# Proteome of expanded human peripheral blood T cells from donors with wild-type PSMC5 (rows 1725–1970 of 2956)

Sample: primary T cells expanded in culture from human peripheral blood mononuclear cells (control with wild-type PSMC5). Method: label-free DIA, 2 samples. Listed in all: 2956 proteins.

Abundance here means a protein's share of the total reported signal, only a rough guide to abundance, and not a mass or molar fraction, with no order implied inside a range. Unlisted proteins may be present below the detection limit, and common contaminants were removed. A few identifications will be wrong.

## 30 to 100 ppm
AAK1 [Q2M2I8]; AASDHPPT [Q9NRN7]; ABCE1 [P61221]; ACAA1 [P09110]; ACAP2 [Q15057]; ACSL4 [O60488]; ACSS1 [Q9NUB1]; AGA [P20933]; APPL1 [Q9UKG1]; ARF5 [P84085]; ARFGAP1 [Q8N6T3]; ARHGAP15 [Q53QZ3]; ARHGAP4 [P98171]; ARID1A [O14497]; ARL1 [P40616]; ARL8B [Q9NVJ2]; ASL [P04424]; ATP2B4 [P23634]; ATP6V1H [Q9UI12].
BCAT2 [O15382]; BCCIP [Q9P287]; BCKDHB [P21953]; BLOC1S2 [Q6QNY1]; BLVRB [P30043]; BORCS5 [Q969J3]; BRCC3 [P46736]; C1QC [P02747]; C2CD5 [Q86YS7]; CARD11 [Q9BXL7]; CARM1 [Q86X55]; CCDC124 [Q96CT7]; CCDC22 [O60826]; CCDC25 [Q86WR0]; CCDC88B [A6NC98]; CD226 [Q15762]; CD2BP2 [O95400]; CD3D [P04234]; CD55 [P08174].
CD6 [P30203]; CD70 [P32970]; CD81 [P60033]; CDC123 [O75794]; CDK5 [Q00535]; CDK6 [Q00534]; CELF1 [Q92879]; CERT1 [Q9Y5P4]; CHCHD4 [Q8N4Q1]; CHCHD5 [Q9BSY4]; CHMP5 [Q9NZZ3]; CIB1 [Q99828]; CISD1 [Q9NZ45]; CPSF1 [Q10570]; CPSF3 [Q9UKF6]; CSNK2A2 [P19784]; CSTF2T [Q9H0L4]; CSTF3 [Q12996]; CYB5A [P00167].
CYC1 [P08574]; DNAJA1 [P31689]; DNAJC7 [Q99615]; DPM3 [Q9P2X0]; DPP9 [Q86TI2]; DPY30 [Q9C005]; DYNLT1 [P63172]; EHD4 [Q9H223]; EIPR1 [Q53HC9]; ELP2 [Q6IA86]; ETFDH [Q16134]; EVI2B [P34910]; EXOSC9 [Q06265]; FAHD1 [Q6P587]; FAM50A [Q14320]; FAM98A [Q8NCA5]; FDXR [P22570]; FKBP15 [Q5T1M5]; FLII [Q13045].
FLOT1 [O75955]; FLOT2 [Q14254]; FXN [Q16595]; G3BP2 [Q9UN86]; GALE [Q14376]; GAPVD1 [Q14C86]; GFM1 [Q96RP9]; GID8 [Q9NWU2]; GIT2 [Q14161]; GLG1 [Q92896]; GNA13 [Q14344]; GNE [Q9Y223]; GNPNAT1 [Q96EK6]; GPX4 [P36969]; GRSF1 [Q12849]; GYS1 [P13807]; GZMK [P49863]; GZMM [P51124]; HDGFL2 [Q7Z4V5].
HDGFL3 [Q9Y3E1]; HGH1 [Q9BTY7]; HIKESHI [Q53FT3]; HLA-B [P01889]; HLA-DMB [P28068]; HMGCS1 [Q01581]; HP1BP3 [Q5SSJ5]; HPGD [P15428]; HSDL2 [Q6YN16]; HTRA2 [O43464]; HYPK [Q9NX55]; IFI35 [P80217]; IL2RG [P31785]; IMPDH1 [P20839]; IQGAP2 [Q13576]; IVD [P26440]; IVNS1ABP [Q9Y6Y0]; KGD4 [P82909]; KPNA6 [O60684].
LAMTOR1 [Q6IAA8]; LAT [O43561]; LETM1 [O95202]; LPP [Q93052]; LRRC40 [Q9H9A6]; LSM4 [Q9Y4Z0]; MACF1 [Q9UPN3]; MAD2L1 [Q13257]; MFAP1 [P55081]; MFF [Q9GZY8]; MIER1 [Q8N108]; MLEC [Q14165]; MRE11 [P49959]; MRPS23 [Q9Y3D9]; MRPS34 [P82930]; MTFP1 [Q9UDX5]; MTREX [P42285]; MYO18A [Q92614]; NAA10 [P41227].
NAPRT [Q6XQN6]; NCDN [Q9UBB6]; NDUFA12 [Q9UI09]; NDUFA5 [Q16718]; NDUFA6 [P56556]; NELFCD [Q8IXH7]; NFATC3 [Q12968]; NFKB2 [Q00653]; NFKBIB [Q15653]; NHP2 [Q9NX24]; NIF3L1 [Q9GZT8]; NMRK1 [Q9NWW6]; NRBP1 [Q9UHY1]; NRF1 [Q16656]; NUCKS1 [Q9H1E3]; NUDCD3 [Q8IVD9]; NUDT16 [Q96DE0]; NUP58 [Q9BVL2]; OPA1 [O60313].
PACSIN2 [Q9UNF0]; PAFAH1B3 [Q15102]; PAG1 [Q9NWQ8]; PANK4 [Q9NVE7]; PBK [Q96KB5]; PDCL3 [Q9H2J4]; PDLIM5 [Q96HC4]; PDPR [Q8NCN5]; PDXDC1 [Q6P996]; PLD3 [Q8IV08]; POLD2 [P49005]; POLDIP2 [Q9Y2S7]; POLR2D [O15514]; PPHLN1 [Q8NEY8]; PPIF [P30405]; PPP1R14B [Q96C90]; PPP1R9B [Q96SB3]; PPP2R1B [P30154]; PPP2R2A [P63151].
PPP2R5C [Q13362]; PPP6R3 [Q5H9R7]; PRPF6 [O94906]; PSME3IP1 [Q9GZU8]; PTCD3 [Q96EY7]; PTK2B [Q14289]; PTPRJ [Q12913]; PWP1 [Q13610]; Uncharacterized protein FLJ45252 (Q6ZSR9); QDPR [P09417]; RAB21 [Q9UL25]; RAB2A [P61019]; RAB35 [Q15286]; RAB3GAP2 [Q9H2M9]; RASAL3 [Q86YV0]; RFLNB [Q8N5W9]; RIPK3 [Q9Y572]; RMDN1 [Q96DB5]; RNF113A [O15541].
RNMT [O43148]; SAFB2 [Q14151]; SAR1B [Q9Y6B6]; SART1 [O43290]; SELL [P14151]; SLC16A3 [O15427]; SLC25A22 [Q9H936]; SLC2A1 [P11166]; SLC35A4 [L0R6Q1]; SLTM [Q9NWH9]; SMAP1 [Q8IYB5]; SMARCB1 [Q12824]; SMC1A [Q14683]; SMC4 [Q9NTJ3]; SNAP23 [O00161]; SNF8 [Q96H20]; SP1 [P08047]; SPC24 [Q8NBT2]; SRA1 [Q9HD15].
SS18 [Q15532]; SSNA1 [O43805]; STAT3 [P40763]; STK17B [O94768]; STUB1 [Q9UNE7]; STXBP3 [O00186]; TACC1 [O75410]; TANK [Q92844]; TBL1X [O60907]; TBL3 [Q12788]; TDP1 [Q9NUW8]; THOC3 [Q96J01]; THOC7 [Q6I9Y2]; TIMM44 [O43615]; TK1 [P04183]; TPMT [P51580]; TRAPPC1 [Q9Y5R8]; TRAPPC4 [Q9Y296]; TRPV2 [Q9Y5S1].
TSC22D4 [Q9Y3Q8]; TSNAX [Q99598]; TUBGCP2 [Q9BSJ2]; TYMS [P04818]; U2SURP [O15042]; UBASH3A [P57075]; UBE2O [Q9C0C9]; UFL1 [O94874]; USP10 [Q14694]; USP39 [Q53GS9]; VAT1 [Q99536]; VPS4A [Q9UN37]; WASHC3 [Q9Y3C0]; WDR26 [Q9H7D7]; WTAP [Q15007]; XRCC1 [P18887]; YLPM1 [P49750]; ZC3H15 [Q8WU90].